# Caenorhabditis elegans THO complex subunit 2 (CELE_T21B10.3)

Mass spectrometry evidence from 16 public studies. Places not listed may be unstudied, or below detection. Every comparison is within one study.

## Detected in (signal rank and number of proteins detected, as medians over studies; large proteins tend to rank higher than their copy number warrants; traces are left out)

- whole animal	no. 2000 of 5000 (3 studies, 1800 to 2000)
- whole body	no. 2400 of 5100 (3 studies, 2300 to 2600)
- whole organism	no. 2200 of 4100 (6 studies, 1700 to 3700)
- gonad	no. 1700 of 2500 (1 study)
- young adult	no. 2800 of 5200 (2 studies, 2200 to 3400)

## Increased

- day 15 vs day 1 of adulthood, wild type — whole adult C. elegans worms — 1.5× (n=4)

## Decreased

- daf-2(e1370) vs wild type, both at day 15 of adulthood — whole adult C. elegans worms — 1.9× (n=4)

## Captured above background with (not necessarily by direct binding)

- DAF-16::TurboID pull-down vs control line pull-down, wild-type background — streptavidin pull-downs of biotinylated proteins from whole Caenorhabditis elegans animals — 55× (n=3)
- DAF-16::TurboID pull-down in daf-2(e1370) vs control line pull-down — streptavidin pull-downs of biotinylated proteins from whole Caenorhabditis elegans animals — 54× (n=3)